GDI1991, Isocitrate dehydrogenase (NAD(+)), Gluconacetobacter diazotrophicus

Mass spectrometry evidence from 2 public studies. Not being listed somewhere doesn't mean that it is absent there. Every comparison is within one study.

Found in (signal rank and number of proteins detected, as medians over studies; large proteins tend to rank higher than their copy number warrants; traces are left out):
- cultured cells — #130 of 690 (1 study)

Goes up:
- 2.5 mM CoCl2 vs untreated [Gluconacetobacter diazotrophicus PAL5 cells grown to exponential phase]: 1.6x (n=3)
- 3.5 mM zinc chloride (12 h) vs untreated [Gluconacetobacter diazotrophicus PAL5 cell cultures]: 1.9x (n=3)